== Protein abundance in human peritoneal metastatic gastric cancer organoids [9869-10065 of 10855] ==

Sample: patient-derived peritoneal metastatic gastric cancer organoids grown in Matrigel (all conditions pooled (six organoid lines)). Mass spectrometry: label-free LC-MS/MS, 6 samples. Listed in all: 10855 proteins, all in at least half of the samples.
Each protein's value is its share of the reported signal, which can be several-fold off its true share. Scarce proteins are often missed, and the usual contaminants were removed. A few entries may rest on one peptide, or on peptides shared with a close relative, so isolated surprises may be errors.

symbol	protein_name	share (ppm)	detected_in
FAM135B	Protein FAM135B	2	6/6
PCOLCE2	Procollagen C-endopeptidase enhancer 2	2	4/6
ATL1	Atlastin-1	2	5/6
COL2A1	Collagen alpha-1(II) chain	2	5/6
LTO1	Protein LTO1 homolog	2	5/6
UBXN2A	UBX domain-containing protein 2A	2	6/6
RILPL2	RILP-like protein 2	2	4/6
ZNF580	Zinc finger protein 580	2	4/6
CEP112	Centrosomal protein of 112 kDa	2	3/6
BCL2L12	Bcl-2-like protein 12	2	3/6
AHI1	Jouberin	2	4/6
COL16A1	Collagen alpha-1(XVI) chain	2	3/6
ZNF628	Zinc finger protein 628	2	5/6
ZNF710	Zinc finger protein 710	2	5/6
RBP1	Retinol-binding protein 1	2	3/6
GAS6	Growth arrest-specific protein 6	2	6/6
PTPRB	Receptor-type tyrosine-protein phosphatase beta	2	3/6
TRAIP	E3 ubiquitin-protein ligase TRAIP	2	5/6
PBX1	Pre-B-cell leukemia transcription factor 1	2	5/6
STAG3	Cohesin subunit SA-3	2	5/6
IRF8	Interferon regulatory factor 8	2	5/6
KLF10	Krueppel-like factor 10	2	4/6
TUBD1	Tubulin delta chain	2	5/6
STARD13	StAR-related lipid transfer protein 13	2	4/6
CACNB3	Voltage-dependent L-type calcium channel subunit beta-3	2	5/6
UGT2B7	UDP-glucuronosyltransferase 2B7	2	3/6
FANCF	Fanconi anemia group F protein	2	5/6
FBLL1	RNA 2'-O-methyltransferase FBLL1	2	4/6
RTKN2	Rhotekin-2	2	6/6
ZNF264	Zinc finger protein 264	2	5/6
ELAC1	Zinc phosphodiesterase ELAC protein 1	2	6/6
QPRT	Nicotinate-nucleotide pyrophosphorylase [carboxylating]	2	5/6
LOXL1	Lysyl oxidase homolog 1	2	4/6
HOXA13	Homeobox protein Hox-A13	2	4/6
MRNIP	MRN complex-interacting protein	2	5/6
SYNGR3	Synaptogyrin-3	2	4/6
HHLA2	HERV-H LTR-associating protein 2	2	3/6
NPHP3	Nephrocystin-3	2	5/6
LRRC8C	Volume-regulated anion channel subunit LRRC8C	2	4/6
NTAQ1	Protein N-terminal glutamine amidohydrolase	2	6/6
FAM118A	Protein FAM118A	2	4/6
BAHCC1	BAH and coiled-coil domain-containing protein 1	2	5/6
KIT	Mast/stem cell growth factor receptor Kit	2	4/6
PGAP1	GPI inositol-deacylase	2	6/6
RASSF5	Ras association domain-containing protein 5	1.9	4/6
ERV3-1	Endogenous retrovirus group 3 member 1 Env polyprotein	1.9	3/6
GPR157	G-protein coupled receptor 157	1.9	6/6
KLHL13	Kelch-like protein 13	1.9	3/6
C9orf85	Uncharacterized protein C9orf85	1.9	6/6
TGIF2	Homeobox protein TGIF2	1.9	5/6
SPIN3	Spindlin-3	1.9	5/6
PHLPP1	PH domain leucine-rich repeat-containing protein phosphatase 1	1.9	6/6
RAB31	Ras-related protein Rab-31	1.9	6/6
LYRM9	LYR motif-containing protein 9	1.9	6/6
DUSP5	Dual specificity protein phosphatase 5	1.9	3/6
RTL10	Protein Bop	1.9	4/6
TUBB2B	Tubulin beta-2B chain	1.9	4/6
CCDC141	Coiled-coil domain-containing protein 141	1.9	5/6
ZNF317	Zinc finger protein 317	1.9	5/6
FUOM	Fucose mutarotase	1.9	4/6
ZBTB17	Zinc finger and BTB domain-containing protein 17	1.9	5/6
TENM1	Teneurin-1	1.9	5/6
UHMK1	Serine/threonine-protein kinase Kist	1.9	6/6
PPP1R14A	Protein phosphatase 1 regulatory subunit 14A	1.9	3/6
CDCA3	Cell division cycle-associated protein 3	1.9	4/6
ATG4D	Cysteine protease ATG4D	1.9	6/6
PDE3B	cGMP-inhibited 3',5'-cyclic phosphodiesterase 3B	1.9	4/6
BICRAL	BRD4-interacting chromatin-remodeling complex-associated protein-like	1.9	5/6
RAD51D	DNA repair protein RAD51 homolog 4	1.9	6/6
SKAP2	Src kinase-associated phosphoprotein 2	1.9	3/6
PPP1R15B	Protein phosphatase 1 regulatory subunit 15B	1.9	6/6
TMEM175	Endosomal/lysosomal proton channel TMEM175	1.9	4/6
SETD6	N-lysine methyltransferase SETD6	1.9	5/6
MBNL3	Muscleblind-like protein 3	1.9	4/6
BCO2	Carotenoid-cleaving dioxygenase, mitochondrial	1.9	3/6
ZNF84	Zinc finger protein 84	1.9	5/6
PIK3C2G	Phosphatidylinositol 3-kinase C2 domain-containing subunit gamma	1.9	4/6
GANC	Neutral alpha-glucosidase C	1.9	5/6
EIF4EBP2	Eukaryotic translation initiation factor 4E-binding protein 2	1.9	5/6
GABARAPL1	Gamma-aminobutyric acid receptor-associated protein-like 1	1.9	4/6
HIVEP2	Transcription factor HIVEP2	1.9	5/6
GCH1	GTP cyclohydrolase 1	1.9	3/6
MAML2	Mastermind-like protein 2	1.9	4/6
FZD3	Frizzled-3	1.9	6/6
TRPC1	Short transient receptor potential channel 1	1.9	4/6
LEPROT	Leptin receptor gene-related protein	1.9	5/6
GLIPR1	Glioma pathogenesis-related protein 1	1.9	5/6
GIMAP8	GTPase IMAP family member 8	1.9	4/6
RSPH1	Radial spoke head 1 homolog	1.9	4/6
ZBTB24	Zinc finger and BTB domain-containing protein 24	1.9	5/6
SLC6A12	Sodium- and chloride-dependent betaine transporter	1.9	3/6
ARMCX2	Armadillo repeat-containing X-linked protein 2	1.9	3/6
CHAC1	Glutathione-specific gamma-glutamylcyclotransferase 1	1.9	4/6
B3GNTL1	Queuosine-tRNA galactosyltransferase	1.9	6/6
PTPN21	Tyrosine-protein phosphatase non-receptor type 21	1.9	6/6
IFT43	Intraflagellar transport protein 43 homolog	1.9	5/6
SETBP1	SET-binding protein	1.9	4/6
BMAL2	Basic helix-loop-helix ARNT-like protein 2	1.9	6/6
SATB2	DNA-binding protein SATB2	1.9	3/6
ZBED6	Zinc finger BED domain-containing protein 6	1.9	6/6
RNF187	E3 ubiquitin-protein ligase RNF187	1.9	6/6
RAD54L	DNA repair and recombination protein RAD54-like	1.9	4/6
LIN7A	Protein lin-7 homolog A	1.9	3/6
KICS2	KICSTOR subunit 2	1.9	6/6
HRH1	Histamine H1 receptor	1.9	4/6
RNF145	RING finger protein 145	1.8	6/6
ZNF124	Zinc finger protein 124	1.8	6/6
OGG1	N-glycosylase/DNA lyase	1.8	4/6
C4BPB	C4b-binding protein beta chain	1.8	3/6
ODC1	Ornithine decarboxylase	1.8	5/6
UPP2	Uridine phosphorylase 2	1.8	3/6
CHST3	Carbohydrate sulfotransferase 3	1.8	5/6
PDE10A	cAMP and cAMP-inhibited cGMP 3',5'-cyclic phosphodiesterase 10A	1.8	4/6
PIM1	Serine/threonine-protein kinase pim-1	1.8	5/6
SMIM24	Small integral membrane protein 24	1.8	4/6
GARRE1	Granule associated Rac and RHOG effector protein 1	1.8	6/6
ZNF566	Zinc finger protein 566	1.8	3/6
AKR1B15	Aldo-keto reductase family 1 member B15	1.8	3/6
HSPB6	Heat shock protein beta-6	1.8	3/6
SPHK1	Sphingosine kinase 1	1.8	6/6
GAL3ST1	Galactosylceramide sulfotransferase	1.8	5/6
IKZF5	Zinc finger protein Pegasus	1.8	5/6
TMEM183A	Transmembrane protein 183A	1.8	6/6
ST6GALNAC2	Alpha-N-acetylgalactosaminide alpha-2,6-sialyltransferase 2	1.8	6/6
OIT3	Oncoprotein-induced transcript 3 protein	1.8	4/6
ATXN7L3	Ataxin-7-like protein 3	1.8	5/6
SOX4	Transcription factor SOX-4	1.8	6/6
IFNGR2	Interferon gamma receptor 2	1.8	5/6
KIAA2012	Uncharacterized protein KIAA2012	1.8	4/6
AMD1	S-adenosylmethionine decarboxylase proenzyme	1.8	5/6
ANKRD26	Ankyrin repeat domain-containing protein 26	1.8	6/6
KLHL41	Kelch-like protein 41	1.8	3/6
DAPP1	Dual adapter for phosphotyrosine and 3-phosphotyrosine and 3-phosphoinositide	1.8	3/6
PPP2R3B	Serine/threonine-protein phosphatase 2A regulatory subunit B'' subunit beta	1.8	5/6
ERO1B	ERO1-like protein beta	1.8	4/6
SLC39A4	Zinc transporter ZIP4	1.8	6/6
HYLS1	Centriolar and ciliogenesis-associated protein HYLS1	1.8	6/6
ZBTB48	Zinc finger and BTB domain-containing protein 48	1.8	5/6
ABTB1	Ankyrin repeat and BTB/POZ domain-containing protein 1	1.8	5/6
PLEKHG4	Puratrophin-1	1.8	4/6
ANKS3	Ankyrin repeat and SAM domain-containing protein 3	1.8	4/6
ZNF57	Zinc finger protein 57	1.8	4/6
E2F7	Transcription factor E2F7	1.8	4/6
TRIAP1	TP53-regulated inhibitor of apoptosis 1	1.8	5/6
ZNF133	Zinc finger protein 133	1.8	4/6
LIAT1	Protein LIAT1	1.8	3/6
DDX25	ATP-dependent RNA helicase DDX25	1.8	5/6
ARAP3	Arf-GAP with Rho-GAP domain, ANK repeat and PH domain-containing protein 3	1.8	4/6
STK17A	Serine/threonine-protein kinase 17A	1.8	5/6
DMAC1	Distal membrane-arm assembly complex protein 1	1.8	5/6
ATF3	Cyclic AMP-dependent transcription factor ATF-3	1.8	5/6
KCTD13	BTB/POZ domain-containing adapter for CUL3-mediated RhoA degradation protein 1	1.8	6/6
UGT1A5	UDP-glucuronosyltransferase 1A5	1.8	3/6
BASP1	Brain acid soluble protein 1	1.8	6/6
PTPRQ	Phosphatidylinositol phosphatase PTPRQ	1.8	3/6
ZBTB39	Zinc finger and BTB domain-containing protein 39	1.8	4/6
FMO4	Dimethylaniline monooxygenase [N-oxide-forming] 4	1.8	5/6
THAP1	THAP domain-containing protein 1	1.8	4/6
DOCK2	Dedicator of cytokinesis protein 2	1.7	5/6
GSTA3	Glutathione S-transferase A3	1.7	4/6
HEMK1	MTRF1L release factor glutamine methyltransferase	1.7	6/6
SLX4IP	Protein SLX4IP	1.7	6/6
TLCD2	TLC domain-containing protein 2	1.7	5/6
MYH3	Myosin-3	1.7	4/6
CBFA2T3	Protein CBFA2T3	1.7	5/6
HOXC10	Homeobox protein Hox-C10	1.7	6/6
DET1	DET1 homolog	1.7	6/6
KCTD15	BTB/POZ domain-containing protein KCTD15	1.7	3/6
IRF1	Interferon regulatory factor 1	1.7	5/6
EPM2A		1.7	4/6
TBX2	T-box transcription factor TBX2	1.7	3/6
ABCG8	ATP-binding cassette sub-family G member 8	1.7	3/6
WBP1L	WW domain binding protein 1-like	1.7	4/6
ZNF689		1.7	4/6
LRFN4	Leucine-rich repeat and fibronectin type-III domain-containing protein 4	1.7	5/6
KLKB1	Plasma kallikrein	1.7	3/6
CYP2U1	Cytochrome P450 2U1	1.7	4/6
RFXAP	Regulatory factor X-associated protein	1.7	6/6
PER2	Period circadian protein homolog 2	1.7	6/6
TROAP	Tastin	1.7	4/6
KATNBL1	KATNB1-like protein 1	1.7	6/6
PIGBOS1	Protein PIGBOS1	1.7	5/6
UBE3D	E3 ubiquitin-protein ligase E3D	1.7	4/6
NFE2L2	Nuclear factor erythroid 2-related factor 2	1.7	6/6
SOWAHD	Ankyrin repeat domain-containing protein SOWAHD	1.7	4/6
TNFSF13	Tumor necrosis factor ligand superfamily member 13	1.7	4/6
FBN2	Fibrillin-2	1.7	5/6
ANGPTL4	Angiopoietin-related protein 4	1.7	4/6
NR1H2	Oxysterols receptor LXR-beta	1.7	6/6
TRIM7	E3 ubiquitin-protein ligase TRIM7	1.7	5/6
KIR2DL4	Killer cell immunoglobulin-like receptor 2DL4	1.7	5/6
RAD51B	DNA repair protein RAD51 homolog 2	1.7	4/6
USP12	Ubiquitin carboxyl-terminal hydrolase 12	1.7	6/6
ARMC7	Armadillo repeat-containing protein 7	1.7	3/6
PLEKHG2	Pleckstrin homology domain-containing family G member 2	1.7	6/6
ARHGAP24	Rho GTPase-activating protein 24	1.7	3/6
LRRC66	Leucine-rich repeat-containing protein 66	1.7	5/6